== aspartate-tRNA ligase (TGGT1_202530) in Toxoplasma gondii ==

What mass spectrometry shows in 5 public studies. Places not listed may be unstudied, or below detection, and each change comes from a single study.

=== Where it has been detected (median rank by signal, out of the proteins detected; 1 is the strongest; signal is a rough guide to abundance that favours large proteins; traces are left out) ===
tachyzoites; #360 of 4400 (3 studies, 330 to 590)
cultured cells; #340 of 2600 (1 study)

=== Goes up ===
Toxoplasma gondii infection vs uninfected — cultured human cells — quantified only in infected (n=6)